## 40S ribosomal protein S6 (F1MKZ5) in Bos taurus

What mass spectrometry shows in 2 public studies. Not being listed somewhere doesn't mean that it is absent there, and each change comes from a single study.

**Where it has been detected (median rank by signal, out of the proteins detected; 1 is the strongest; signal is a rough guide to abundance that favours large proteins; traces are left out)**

- MDBK cells (Bos taurus with Caprine alphaherpesvirus 1): rank 200 of 3100 (1 study)
- MDBK cells: rank 210 of 3100 (1 study)
- blastocyst: rank 350 of 2300 (1 study)